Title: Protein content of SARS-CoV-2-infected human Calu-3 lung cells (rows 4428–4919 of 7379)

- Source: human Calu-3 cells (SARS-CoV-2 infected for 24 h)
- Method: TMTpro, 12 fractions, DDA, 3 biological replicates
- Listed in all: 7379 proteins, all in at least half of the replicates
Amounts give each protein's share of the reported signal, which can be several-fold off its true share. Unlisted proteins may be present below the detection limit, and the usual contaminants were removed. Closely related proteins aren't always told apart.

rank,gene name,protein,abundance (ppm)
4428,GSPT2,Eukaryotic peptide chain release factor GTP-binding subunit ERF3B,12
4429,MFSD10,Major facilitator superfamily domain-containing protein 10,12
4430,MEMO1,Protein MEMO1,12
4431,REL,Proto-oncogene c-Rel,12
4432,TONSL,Tonsoku-like protein,12
4433,CBX8,Chromobox protein homolog 8,12
4434,RCOR2,REST corepressor 2,12
4435,PKN1,Serine/threonine-protein kinase N1,12
4436,DENND10,DENN domain-containing protein 10,12
4437,MICAL3,[F-actin]-monooxygenase MICAL3,12
4438,SLC30A5,Proton-coupled zinc antiporter SLC30A5,12
4439,TRADD,Tumor necrosis factor receptor type 1-associated DEATH domain protein,12
4440,KAT6A,Histone acetyltransferase KAT6A,12
4441,EDEM3,ER degradation-enhancing alpha-mannosidase-like protein 3,12
4442,WDR4,tRNA (guanine-N(7)-)-methyltransferase non-catalytic subunit WDR4,12
4443,IGSF3,Immunoglobulin superfamily member 3,12
4444,TRAPPC4,Trafficking protein particle complex subunit 4,12
4445,GPATCH1,G patch domain-containing protein 1,12
4446,TTYH3,Protein tweety homolog 3,12
4447,TMEM186,Transmembrane protein 186,12
4448,MKRN2,E3 ubiquitin-protein ligase makorin-2,12
4449,TRIM56,E3 ubiquitin-protein ligase TRIM56,12
4450,TRAPPC11,Trafficking protein particle complex subunit 11,12
4451,RANBP9,Ran-binding protein 9,12
4452,INTS7,Integrator complex subunit 7,12
4453,ELMO3,Engulfment and cell motility protein 3,12
4454,CDK4,Cyclin-dependent kinase 4,12
4455,ATF7IP,Activating transcription factor 7-interacting protein 1,12
4456,PIP5K1A,Phosphatidylinositol 4-phosphate 5-kinase type-1 alpha,12
4457,SIGMAR1,Sigma non-opioid intracellular receptor 1,12
4458,TM7SF2,Delta(14)-sterol reductase TM7SF2,12
4459,PLCD3,"1-phosphatidylinositol 4,5-bisphosphate phosphodiesterase delta-3",12
4460,GLMN,Glomulin,12
4461,OTULIN,Ubiquitin thioesterase otulin,12
4462,CEP55,Centrosomal protein of 55 kDa,12
4463,PAAF1,Proteasomal ATPase-associated factor 1,12
4464,TMEM230,Transmembrane protein 230,12
4465,RAB24,Ras-related protein Rab-24,12
4466,NPEPL1,Probable aminopeptidase NPEPL1,12
4467,PHPT1,14 kDa phosphohistidine phosphatase,12
4468,OAS2,2'-5'-oligoadenylate synthase 2,12
4469,ANAPC10,Anaphase-promoting complex subunit 10,12
4470,ZNF451,E3 SUMO-protein ligase ZNF451,12
4471,ARSB,Arylsulfatase B,12
4472,ITPK1,Inositol-tetrakisphosphate 1-kinase,12
4473,SP3,Transcription factor Sp3,12
4474,ZDHHC13,Palmitoyltransferase ZDHHC13,12
4475,PANK4,4'-phosphopantetheine phosphatase,12
4476,NSMCE3,Non-structural maintenance of chromosomes element 3 homolog,12
4477,TPRG1L,Tumor protein p63-regulated gene 1-like protein,12
4478,MED4,Mediator of RNA polymerase II transcription subunit 4,12
4479,PARL,"Presenilin-associated rhomboid-like protein, mitochondrial",12
4480,PANX1,Pannexin-1,12
4481,TAF6,Transcription initiation factor TFIID subunit 6,12
4482,STK4,Serine/threonine-protein kinase 4,12
4483,DNAJC17,DnaJ homolog subfamily C member 17,12
4484,SPON1,Spondin-1,12
4485,MPHOSPH6,M-phase phosphoprotein 6,12
4486,MCUB,"Calcium uniporter regulatory subunit MCUb, mitochondrial",12
4487,HEATR5A,HEAT repeat-containing protein 5A,12
4488,PKP1,Plakophilin-1,12
4489,NFYA,Nuclear transcription factor Y subunit alpha,12
4490,PDZD8,PDZ domain-containing protein 8,12
4491,NEPRO,Nucleolus and neural progenitor protein,12
4492,BCL10,B-cell lymphoma/leukemia 10,12
4493,RNF25,E3 ubiquitin-protein ligase RNF25,12
4494,VRK3,Serine/threonine-protein kinase VRK3,12
4495,GPC1,Glypican-1,12
4496,IGF2,Insulin-like growth factor 2,12
4497,PPP1R9A,Neurabin-1,12
4498,ABCB6,ATP-binding cassette sub-family B member 6,12
4499,SMG8,Nonsense-mediated mRNA decay factor SMG8,12
4500,ARB2A,Cotranscriptional regulator ARB2A,12
4501,MICA,MHC class I polypeptide-related sequence A,12
4502,CCPG1,Cell cycle progression protein 1,12
4503,ARID5B,AT-rich interactive domain-containing protein 5B,12
4504,RPP25,Ribonuclease P protein subunit p25,12
4505,SUDS3,Sin3 histone deacetylase corepressor complex component SDS3,12
4506,NSUN4,5-cytosine rRNA methyltransferase NSUN4,12
4507,ABCC2,ATP-binding cassette sub-family C member 2,12
4508,GCHFR,GTP cyclohydrolase 1 feedback regulatory protein,11
4509,FHL3,Four and a half LIM domains protein 3,11
4510,ZNF706,Zinc finger protein 706,11
4511,RCOR3,REST corepressor 3,11
4512,SLC12A4,Solute carrier family 12 member 4,11
4513,HSF1,Heat shock factor protein 1,11
4514,CHKA,Choline kinase alpha,11
4515,GMEB2,Glucocorticoid modulatory element-binding protein 2,11
4516,PIGW,Glucosaminyl-phosphatidylinositol-acyltransferase PIGW,11
4517,RAD51,DNA repair protein RAD51 homolog 1,11
4518,TRAPPC1,Trafficking protein particle complex subunit 1,11
4519,POMK,Protein O-mannose kinase,11
4520,OGFOD3,2-oxoglutarate and iron-dependent oxygenase domain-containing protein 3,11
4521,PIGO,"GPI ethanolamine phosphate transferase 3, catalytic subunit",11
4522,IFIH1,Interferon-induced helicase C domain-containing protein 1,11
4523,ENY2,Transcription and mRNA export factor ENY2,11
4524,LPCAT2,Lysophosphatidylcholine acyltransferase 2,11
4525,CORO2A,Coronin-2A,11
4526,MPP1,55 kDa erythrocyte membrane protein,11
4527,FAIM,Fas apoptotic inhibitory molecule 1,11
4528,CUSTOS,Protein CUSTOS,11
4529,TRAPPC5,Trafficking protein particle complex subunit 5,11
4530,MT-ND5,NADH-ubiquinone oxidoreductase chain 5,11
4531,PRPF38B,Pre-mRNA-splicing factor 38B,11
4532,FAM98C,Protein FAM98C,11
4533,MYO9B,Unconventional myosin-IXb,11
4534,VTI1A,Vesicle transport through interaction with t-SNAREs homolog 1A,11
4535,RANBP10,Ran-binding protein 10,11
4536,RAB34,Ras-related protein Rab-34,11
4537,CCNH,Cyclin-H,11
4538,ITGA1,Integrin alpha-1,11
4539,TAX1BP3,Tax1-binding protein 3,11
4540,PPM1F,Protein phosphatase 1F,11
4541,PMS2,Mismatch repair endonuclease PMS2,11
4542,LYRM7,Complex III assembly factor LYRM7,11
4543,PIH1D1,PIH1 domain-containing protein 1,11
4544,ABLIM3,Actin-binding LIM protein 3,11
4545,CTDP1,RNA polymerase II subunit A C-terminal domain phosphatase,11
4546,NMES1,Normal mucosa of esophagus-specific gene 1 protein,11
4547,PTPN2,Tyrosine-protein phosphatase non-receptor type 2,11
4548,SLC38A9,Neutral amino acid transporter 9,11
4549,TMEM30B,Cell cycle control protein 50B,11
4550,RPUSD4,"Pseudouridylate synthase RPUSD4, mitochondrial",11
4551,WDR44,WD repeat-containing protein 44,11
4552,UNC13D,Protein unc-13 homolog D,11
4553,PSEN1,Presenilin-1,11
4554,CCDC88A,Girdin,11
4555,SIRT5,"NAD-dependent protein deacylase sirtuin-5, mitochondrial",11
4556,CTDSPL2,CTD small phosphatase-like protein 2,11
4557,GPR107,Protein GPR107,11
4558,ARHGAP23,Rho GTPase-activating protein 23,11
4559,ELOVL5,Very long chain fatty acid elongase 5,11
4560,TLE3,Transducin-like enhancer protein 3,11
4561,DLGAP5,Disks large-associated protein 5,11
4562,DAXX,Death domain-associated protein 6,11
4563,PHYHIPL,Phytanoyl-CoA hydroxylase-interacting protein-like,11
4564,SIPA1L1,Signal-induced proliferation-associated 1-like protein 1,11
4565,VPS4A,Vacuolar protein sorting-associated protein 4A,11
4566,CYHR1,Cysteine and histidine-rich protein 1,11
4567,NECTIN3,Nectin-3,11
4568,CTSV,Cathepsin L2,11
4569,SKA3,Spindle and kinetochore-associated protein 3,11
4570,SUMO2,Small ubiquitin-related modifier 2,11
4571,MAP7D2,MAP7 domain-containing protein 2,11
4572,MYORG,Myogenesis-regulating glycosidase,11
4573,TOP3A,DNA topoisomerase 3-alpha,11
4574,C1D,Nuclear nucleic acid-binding protein C1D,11
4575,BEND3,BEN domain-containing protein 3,11
4576,SIL1,Nucleotide exchange factor SIL1,11
4577,CDK5RAP2,CDK5 regulatory subunit-associated protein 2,11
4578,EZH2,Histone-lysine N-methyltransferase EZH2,11
4579,GTPBP3,"5-taurinomethyluridine-[tRNA] synthase subunit GTPB3, mitochondrial",11
4580,NACC1,Nucleus accumbens-associated protein 1,11
4581,DDA1,DET1- and DDB1-associated protein 1,11
4582,AAGAB,Alpha- and gamma-adaptin-binding protein p34,11
4583,TRIM29,Tripartite motif-containing protein 29,11
4584,ZZEF1,Zinc finger ZZ-type and EF-hand domain-containing protein 1,11
4585,SP100,Nuclear autoantigen Sp-100,11
4586,UTP23,rRNA-processing protein UTP23 homolog,11
4587,NUDT4B,Diphosphoinositol polyphosphate phosphohydrolase NUDT4B,11
4588,NCDN,Neurochondrin,11
4589,AHR,Aryl hydrocarbon receptor,11
4590,AXL,Tyrosine-protein kinase receptor UFO,11
4591,VEZF1,Vascular endothelial zinc finger 1,11
4592,TBC1D8,TBC1 domain family member 8,11
4593,GATD1,Glutamine amidotransferase-like class 1 domain-containing protein 1,11
4594,PPP2R2D,Serine/threonine-protein phosphatase 2A 55 kDa regulatory subunit B delta isoform,11
4595,MYL9,Myosin regulatory light polypeptide 9,11
4596,ANKRD28,Serine/threonine-protein phosphatase 6 regulatory ankyrin repeat subunit A,11
4597,SLC19A1,Reduced folate transporter,11
4598,VPS50,Syndetin,11
4599,LSM7,U6 snRNA-associated Sm-like protein LSm7,11
4600,NUDT15,Nucleotide triphosphate diphosphatase NUDT15,11
4601,GJA1,Gap junction alpha-1 protein,11
4602,ABHD5,1-acylglycerol-3-phosphate O-acyltransferase ABHD5,11
4603,TSC1,Hamartin,11
4604,NME4,"Nucleoside diphosphate kinase, mitochondrial",11
4605,MAOA,Amine oxidase [flavin-containing] A,11
4606,RBPJ,Recombining binding protein suppressor of hairless,11
4607,AP1AR,AP-1 complex-associated regulatory protein,11
4608,TSC2,Tuberin,11
4609,DAPK3,Death-associated protein kinase 3,11
4610,ARHGEF12,Rho guanine nucleotide exchange factor 12,11
4611,CCNA2,Cyclin-A2,11
4612,TK2,"Thymidine kinase 2, mitochondrial",11
4613,ASCC2,Activating signal cointegrator 1 complex subunit 2,11
4614,USP18,Ubl carboxyl-terminal hydrolase 18,11
4615,LDLR,Low-density lipoprotein receptor,11
4616,SLC9A7,Sodium/hydrogen exchanger 7,11
4617,CAMLG,Guided entry of tail-anchored proteins factor CAMLG,11
4618,SFXN4,Sideroflexin-4,11
4619,B3GAT3,Galactosylgalactosylxylosylprotein 3-beta-glucuronosyltransferase 3,11
4620,MRPL51,Large ribosomal subunit protein mL51,11
4621,ATRN,Attractin,11
4622,PHKA1,"Phosphorylase b kinase regulatory subunit alpha, skeletal muscle isoform",11
4623,ZNF24,Zinc finger protein 24,11
4624,FAT1,Protocadherin Fat 1,11
4625,GBP2,Guanylate-binding protein 2,11
4626,PARG,Poly(ADP-ribose) glycohydrolase,11
4627,MRPL10,Large ribosomal subunit protein uL10m,11
4628,LSM1,U6 snRNA-associated Sm-like protein LSm1,11
4629,HIC2,Hypermethylated in cancer 2 protein,11
4630,AIFM2,Ferroptosis suppressor protein 1,11
4631,SLC34A2,Sodium-dependent phosphate transport protein 2B,11
4632,UPF3B,Regulator of nonsense transcripts 3B,11
4633,COG7,Conserved oligomeric Golgi complex subunit 7,11
4634,NAA40,N-alpha-acetyltransferase 40,11
4635,PCLAF,PCNA-associated factor,11
4636,PRSS3,Trypsin-3,11
4637,GPRC5C,G-protein coupled receptor family C group 5 member C,11
4638,ABCB8,Mitochondrial potassium channel ATP-binding subunit,11
4639,PDE4DIP,Myomegalin,10
4640,ALG13,UDP-N-acetylglucosamine transferase subunit ALG13,10
4641,CALCOCO2,Calcium-binding and coiled-coil domain-containing protein 2,10
4642,SERPINB8,Serpin B8,10
4643,PPIP5K2,Inositol hexakisphosphate and diphosphoinositol-pentakisphosphate kinase 2,10
4644,GAMT,Guanidinoacetate N-methyltransferase,10
4645,MASTL,Serine/threonine-protein kinase greatwall,10
4646,SPAST,Spastin,10
4647,NCAPH2,Condensin-2 complex subunit H2,10
4648,RHOF,Rho-related GTP-binding protein RhoF,10
4649,CEACAM6,Cell adhesion molecule CEACAM6,10
4650,ARID1B,AT-rich interactive domain-containing protein 1B,10
4651,RPAP1,RNA polymerase II-associated protein 1,10
4652,ATM,Serine-protein kinase ATM,10
4653,VKORC1L1,Vitamin K epoxide reductase complex subunit 1-like protein 1,10
4654,ARHGAP29,Rho GTPase-activating protein 29,10
4655,MEF2D,Myocyte-specific enhancer factor 2D,10
4656,ABCD1,ATP-binding cassette sub-family D member 1,10
4657,USP11,Ubiquitin carboxyl-terminal hydrolase 11,10
4658,CCDC25,Coiled-coil domain-containing protein 25,10
4659,STAM2,Signal transducing adapter molecule 2,10
4660,BAD,Bcl2-associated agonist of cell death,10
4661,UCK2,Uridine-cytidine kinase 2,10
4662,COG3,Conserved oligomeric Golgi complex subunit 3,10
4663,NDUFS7,"NADH dehydrogenase [ubiquinone] iron-sulfur protein 7, mitochondrial",10
4664,DSN1,Kinetochore-associated protein DSN1 homolog,10
4665,IFT25,Intraflagellar transport protein 25 homolog,10
4666,WDR37,WD repeat-containing protein 37,10
4667,HIP1,Huntingtin-interacting protein 1,10
4668,MAPK9,Mitogen-activated protein kinase 9,10
4669,LRRC57,Leucine-rich repeat-containing protein 57,10
4670,CDYL,Chromodomain Y-like protein,10
4671,GAB1,GRB2-associated-binding protein 1,10
4672,MIEF1,Mitochondrial dynamics protein MIEF1,10
4673,FAM114A1,Protein NOXP20,10
4674,CYP2S1,Cytochrome P450 2S1,10
4675,PCBP3,Poly(rC)-binding protein 3,10
4676,CACUL1,CDK2-associated and cullin domain-containing protein 1,10
4677,AGA,N(4)-(beta-N-acetylglucosaminyl)-L-asparaginase,10
4678,PPP2R5C,Serine/threonine-protein phosphatase 2A 56 kDa regulatory subunit gamma isoform,10
4679,SELENOO,"Protein adenylyltransferase SelO, mitochondrial",10
4680,ALG11,"GDP-Man:Man(3)GlcNAc(2)-PP-Dol alpha-1,2-mannosyltransferase",10
4681,GTF2H2,General transcription factor IIH subunit 2,10
4682,NUDT12,NAD-capped RNA hydrolase NUDT12,10
4683,MTIF3,"Translation initiation factor IF-3, mitochondrial",10
4684,WBP4,WW domain-binding protein 4,10
4685,PTRHD1,Putative peptidyl-tRNA hydrolase PTRHD1,10
4686,IFI35,Interferon-induced 35 kDa protein,10
4687,DCP1A,mRNA-decapping enzyme 1A,10
4688,MED17,Mediator of RNA polymerase II transcription subunit 17,10
4689,POP7,Ribonuclease P protein subunit p20,10
4690,ARMH3,Armadillo-like helical domain-containing protein 3,10
4691,SLC25A46,Mitochondrial outer membrane protein SLC25A46,10
4692,CREB1,Cyclic AMP-responsive element-binding protein 1,10
4693,KLK6,Kallikrein-6,10
4694,ARHGAP27,Rho GTPase-activating protein 27,10
4695,ELMO2,Engulfment and cell motility protein 2,10
4696,RNF185,E3 ubiquitin-protein ligase RNF185,10
4697,TAF4,Transcription initiation factor TFIID subunit 4,10
4698,GLTP,Glycolipid transfer protein,10
4699,COL6A1,Collagen alpha-1(VI) chain,10
4700,ZNF428,Zinc finger protein 428,10
4701,LDAF1,Lipid droplet assembly factor 1,10
4702,METTL15,12S rRNA N(4)-cytidine methyltransferase METTL15,10
4703,FAM111A,Serine protease FAM111A,10
4704,CZIB,CXXC motif containing zinc binding protein,10
4705,CCDC43,Coiled-coil domain-containing protein 43,10
4706,UBE2H,Ubiquitin-conjugating enzyme E2 H,10
4707,HSCB,Iron-sulfur cluster co-chaperone protein HscB,10
4708,DAAM1,Disheveled-associated activator of morphogenesis 1,10
4709,SDC4,Syndecan-4,10
4710,TEFM,"Transcription elongation factor, mitochondrial",10
4711,AVL9,Late secretory pathway protein AVL9 homolog,10
4712,CHD7,Chromodomain-helicase-DNA-binding protein 7,9.9
4713,ATE1,Arginyl-tRNA--protein transferase 1,9.9
4714,GTF2A1,Transcription initiation factor IIA subunit 1,9.9
4715,MTERF4,"Transcription termination factor 4, mitochondrial",9.9
4716,CNOT4,CCR4-NOT transcription complex subunit 4,9.9
4717,BID,BH3-interacting domain death agonist,9.8
4718,SLC4A7,Sodium bicarbonate cotransporter 3,9.8
4719,ABT1,Activator of basal transcription 1,9.8
4720,DERPC,Decreased expression in renal and prostate cancer protein,9.8
4721,DYM,Dymeclin,9.8
4722,RAC2,Ras-related C3 botulinum toxin substrate 2,9.8
4723,BRD8,Bromodomain-containing protein 8,9.8
4724,ZBTB11,Zinc finger and BTB domain-containing protein 11,9.8
4725,ARL15,ADP-ribosylation factor-like protein 15,9.8
4726,STXBP6,Syntaxin-binding protein 6,9.8
4727,RAB4B,Ras-related protein Rab-4B,9.8
4728,DCUN1D5,DCN1-like protein 5,9.7
4729,MED16,Mediator of RNA polymerase II transcription subunit 16,9.7
4730,TIMM22,Mitochondrial import inner membrane translocase subunit Tim22,9.7
4731,TOPBP1,DNA topoisomerase 2-binding protein 1,9.7
4732,SORBS1,Sorbin and SH3 domain-containing protein 1,9.7
4733,FGFR1OP2,FGFR1 oncogene partner 2,9.7
4734,ARHGEF5,Rho guanine nucleotide exchange factor 5,9.7
4735,CIR1,Corepressor interacting with RBPJ 1,9.7
4736,HNF1A,Hepatocyte nuclear factor 1-alpha,9.7
4737,RNF34,E3 ubiquitin-protein ligase RNF34,9.7
4738,UBXN6,UBX domain-containing protein 6,9.6
4739,CGGBP1,CGG triplet repeat-binding protein 1,9.6
4740,FKRP,Ribitol 5-phosphate transferase FKRP,9.6
4741,ALAS1,"5-aminolevulinate synthase, non-specific, mitochondrial",9.6
4742,PHRF1,PHD and RING finger domain-containing protein 1,9.6
4743,MBD1,Methyl-CpG-binding domain protein 1,9.6
4744,SEC22A,Vesicle-trafficking protein SEC22a,9.6
4745,TIMP1,Metalloproteinase inhibitor 1,9.6
4746,GCAT,"2-amino-3-ketobutyrate coenzyme A ligase, mitochondrial",9.6
4747,MYO5C,Unconventional myosin-Vc,9.6
4748,BRAP,BRCA1-associated protein,9.6
4749,CLDN1,Claudin-1,9.6
4750,URI1,Unconventional prefoldin RPB5 interactor 1,9.6
4751,GEMIN6,Gem-associated protein 6,9.6
4752,ARFIP2,Arfaptin-2,9.5
4753,FHIP2A,FHF complex subunit HOOK interacting protein 2A,9.5
4754,CLN6,Ceroid-lipofuscinosis neuronal protein 6,9.5
4755,P2RX4,P2X purinoceptor 4,9.5
4756,PPP1CC,Serine/threonine-protein phosphatase PP1-gamma catalytic subunit,9.5
4757,DMXL1,DmX-like protein 1,9.5
4758,TMEM9,Proton-transporting V-type ATPase complex assembly regulator TMEM9,9.5
4759,SLC9A6,Sodium/hydrogen exchanger 6,9.5
4760,OTUD6B,Deubiquitinase OTUD6B,9.5
4761,DHX33,ATP-dependent RNA helicase DHX33,9.5
4762,DDX19B,ATP-dependent RNA helicase DDX19B,9.5
4763,SHC1,SHC-transforming protein 1,9.5
4764,PTPMT1,Phosphatidylglycerophosphatase and protein-tyrosine phosphatase 1,9.5
4765,ATG5,Autophagy protein 5,9.5
4766,DPH1,2-(3-amino-3-carboxypropyl)histidine synthase subunit 1,9.4
4767,LAMTOR5,Ragulator complex protein LAMTOR5,9.4
4768,PHAX,Phosphorylated adapter RNA export protein,9.4
4769,CLTCL1,Clathrin heavy chain 2,9.4
4770,CHEK2,Serine/threonine-protein kinase Chk2,9.4
4771,CDC34,Ubiquitin-conjugating enzyme E2 R1,9.4
4772,JMJD1C,Probable JmjC domain-containing histone demethylation protein 2C,9.4
4773,GNB4,Guanine nucleotide-binding protein subunit beta-4,9.4
4774,OSBPL1A,Oxysterol-binding protein-related protein 1,9.4
4775,COL5A2,Collagen alpha-2(V) chain,9.4
4776,SUMF1,Formylglycine-generating enzyme,9.4
4777,YEATS2,YEATS domain-containing protein 2,9.4
4778,GPALPP1,GPALPP motifs-containing protein 1,9.4
4779,CDC42BPA,Serine/threonine-protein kinase MRCK alpha,9.4
4780,TP53BP2,Apoptosis-stimulating of p53 protein 2,9.4
4781,EIF2AK4,eIF-2-alpha kinase GCN2,9.3
4782,C17orf75,Protein Njmu-R1,9.3
4783,CHML,Rab proteins geranylgeranyltransferase component A 2,9.3
4784,HSPA1L,Heat shock 70 kDa protein 1-like,9.3
4785,MOCS2,Molybdopterin synthase catalytic subunit,9.3
4786,IFI16,Gamma-interferon-inducible protein 16,9.3
4787,BUD23,18S rRNA (guanine-N(7))-methyltransferase,9.3
4788,PHKA2,"Phosphorylase b kinase regulatory subunit alpha, liver isoform",9.3
4789,BRCC3,Lys-63-specific deubiquitinase BRCC36,9.3
4790,RBM15B,Putative RNA-binding protein 15B,9.3
4791,ATG2A,Autophagy-related protein 2 homolog A,9.3
4792,RAB38,Ras-related protein Rab-38,9.3
4793,WDSUB1,"WD repeat, SAM and U-box domain-containing protein 1",9.3
4794,TBP,TATA-box-binding protein,9.3
4795,AIDA,"Axin interactor, dorsalization-associated protein",9.3
4796,AAK1,AP2-associated protein kinase 1,9.3
4797,ARIH2,E3 ubiquitin-protein ligase ARIH2,9.3
4798,TDP1,Tyrosyl-DNA phosphodiesterase 1,9.3
4799,NADSYN1,Glutamine-dependent NAD(+) synthetase,9.3
4800,ENSA,Alpha-endosulfine,9.2
4801,NAB2,NGFI-A-binding protein 2,9.2
4802,TSPYL1,Testis-specific Y-encoded-like protein 1,9.2
4803,MMP14,Matrix metalloproteinase-14,9.2
4804,CNOT7,CCR4-NOT transcription complex subunit 7,9.2
4805,NFATC2,"Nuclear factor of activated T-cells, cytoplasmic 2",9.2
4806,KCTD5,BTB/POZ domain-containing protein KCTD5,9.2
4807,SYP,Synaptophysin,9.2
4808,GALNT12,Polypeptide N-acetylgalactosaminyltransferase 12,9.2
4809,BRMS1L,Breast cancer metastasis-suppressor 1-like protein,9.2
4810,C1orf174,UPF0688 protein C1orf174,9.2
4811,VPS39,Vam6/Vps39-like protein,9.2
4812,CLK1,Dual specificity protein kinase CLK1,9.2
4813,FERMT1,Fermitin family homolog 1,9.2
4814,PSMG3,Proteasome assembly chaperone 3,9.2
4815,SAP30,Histone deacetylase complex subunit SAP30,9.2
4816,CRYZL1,Quinone oxidoreductase-like protein 1,9.2
4817,THG1L,Probable tRNA(His) guanylyltransferase,9.2
4818,ELF1,ETS-related transcription factor Elf-1,9.1
4819,WWP2,NEDD4-like E3 ubiquitin-protein ligase WWP2,9.1
4820,RDH10,Retinol dehydrogenase 10,9.1
4821,PEX16,Peroxisomal membrane protein PEX16,9.1
4822,BET1,BET1 homolog,9.1
4823,KSR1,Kinase suppressor of Ras 1,9.1
4824,SNIP1,Smad nuclear-interacting protein 1,9.1
4825,CBLL1,E3 ubiquitin-protein ligase Hakai,9.1
4826,GINS3,DNA replication complex GINS protein PSF3,9.1
4827,VMA12,Vacuolar ATPase assembly protein VMA12,9.1
4828,COQ7,"NADPH-dependent 3-demethoxyubiquinone 3-hydroxylase, mitochondrial",9.1
4829,FAM111B,Serine protease FAM111B,9.1
4830,EIF1AD,Probable RNA-binding protein EIF1AD,9.1
4831,SH3BP4,SH3 domain-binding protein 4,9.1
4832,GUF1,"Translation factor GUF1, mitochondrial",9.1
4833,ABCC5,ATP-binding cassette sub-family C member 5,9.1
4834,PUS7L,Pseudouridylate synthase PUS7L,9.1
4835,BBX,HMG box transcription factor BBX,9.1
4836,PI4K2B,Phosphatidylinositol 4-kinase type 2-beta,9.1
4837,TRAM2,Translocating chain-associated membrane protein 2,9.1
4838,TMEM38B,Trimeric intracellular cation channel type B,9.1
4839,JTB,Protein JTB,9
4840,STAP2,Signal-transducing adaptor protein 2,9
4841,OTUD7B,OTU domain-containing protein 7B,9
4842,MLLT3,Protein AF-9,9
4843,ARHGAP42,Rho GTPase-activating protein 42,9
4844,MTRR,Methionine synthase reductase,9
4845,GYS2,"Glycogen [starch] synthase, liver",9
4846,SCRN2,Secernin-2,9
4847,POTEJ,POTE ankyrin domain family member J,9
4848,CLASRP,CLK4-associating serine/arginine rich protein,9
4849,HELZ,Probable helicase with zinc finger domain,9
4850,RBBP9,Serine hydrolase RBBP9,9
4851,AFG2B,ATPase family gene 2 protein homolog B,9
4852,THADA,tRNA (32-2'-O)-methyltransferase regulator THADA,9
4853,SLC25A19,Mitochondrial thiamine pyrophosphate carrier,9
4854,TUFT1,Tuftelin,9
4855,METTL16,RNA N(6)-adenosine-methyltransferase METTL16,8.9
4856,ATP7B,Copper-transporting ATPase 2,8.9
4857,CDS1,Phosphatidate cytidylyltransferase 1,8.9
4858,TRIM16,Tripartite motif-containing protein 16,8.9
4859,ACTR8,Actin-related protein 8,8.9
4860,VCPIP1,Deubiquitinating protein VCPIP1,8.9
4861,TASOR2,Protein TASOR 2,8.9
4862,MRPS24,Small ribosomal subunit protein uS3m,8.9
4863,RNF169,E3 ubiquitin-protein ligase RNF169,8.9
4864,CDCA8,Borealin,8.9
4865,BMP2K,BMP-2-inducible protein kinase,8.9
4866,MSTO1,Protein misato homolog 1,8.9
4867,CORO7,Coronin-7,8.9
4868,NCKIPSD,NCK-interacting protein with SH3 domain,8.9
4869,CDS2,Phosphatidate cytidylyltransferase 2,8.8
4870,HDAC7,Histone deacetylase 7,8.8
4871,SNX14,Sorting nexin-14,8.8
4872,ZBTB2,Zinc finger and BTB domain-containing protein 2,8.8
4873,ZDHHC17,Palmitoyltransferase ZDHHC17,8.8
4874,C5orf22,UPF0489 protein C5orf22,8.8
4875,TSPAN15,Tetraspanin-15,8.8
4876,CLGN,Calmegin,8.8
4877,TPMT,Thiopurine S-methyltransferase,8.8
4878,MAN1A1,"Mannosyl-oligosaccharide 1,2-alpha-mannosidase IA",8.8
4879,CSNK1D,Casein kinase I isoform delta,8.8
4880,OTUB2,Ubiquitin thioesterase OTUB2,8.8
4881,PIP4P1,"Type 1 phosphatidylinositol 4,5-bisphosphate 4-phosphatase",8.8
4882,DRAP1,Dr1-associated corepressor,8.8
4883,KLHDC4,Kelch domain-containing protein 4,8.8
4884,L1CAM,Neural cell adhesion molecule L1,8.8
4885,ARHGAP32,Rho GTPase-activating protein 32,8.8
4886,MANBA,Beta-mannosidase,8.8
4887,TUBAL3,Tubulin alpha chain-like 3,8.7
4888,TACO1,Translational activator of cytochrome c oxidase 1,8.7
4889,USP6NL,USP6 N-terminal-like protein,8.7
4890,FAM151A,Protein FAM151A,8.7
4891,AKT1S1,Proline-rich AKT1 substrate 1,8.7
4892,MSL3,MSL complex subunit 3,8.7
4893,SMAD2,Mothers against decapentaplegic homolog 2,8.7
4894,ZC3HAV1L,Zinc finger CCCH-type antiviral protein 1-like,8.7
4895,DCTN6,Dynactin subunit 6,8.7
4896,RMND5A,E3 ubiquitin-protein transferase RMND5A,8.7
4897,SENP3,Sentrin-specific protease 3,8.7
4898,MTFMT,"Methionyl-tRNA formyltransferase, mitochondrial",8.6
4899,RBIS,Ribosomal biogenesis factor,8.6
4900,INTS11,Integrator complex subunit 11,8.6
4901,DVL2,Segment polarity protein dishevelled homolog DVL-2,8.6
4902,DIS3L2,DIS3-like exonuclease 2,8.6
4903,POLA1,DNA polymerase alpha catalytic subunit,8.6
4904,ERCC4,DNA repair endonuclease XPF,8.6
4905,DNAJC25,DnaJ homolog subfamily C member 25,8.6
4906,FBXO7,F-box only protein 7,8.6
4907,GNB1L,Guanine nucleotide-binding protein subunit beta-like protein 1,8.6
4908,IFIT2,Interferon-induced protein with tetratricopeptide repeats 2,8.6
4909,CARNMT1,Carnosine N-methyltransferase,8.5
4910,EXT2,Exostosin-2,8.5
4911,DKK1,Dickkopf-related protein 1,8.5
4912,MPG,DNA-3-methyladenine glycosylase,8.5
4913,AK6,Adenylate kinase isoenzyme 6,8.5
4914,TTC13,Tetratricopeptide repeat protein 13,8.5
4915,MAN1A2,"Mannosyl-oligosaccharide 1,2-alpha-mannosidase IB",8.5
4916,ARID4B,AT-rich interactive domain-containing protein 4B,8.5
4917,MTF2,Metal-response element-binding transcription factor 2,8.4
4918,FAM118B,Protein FAM118B,8.4
4919,BET1L,BET1-like protein,8.4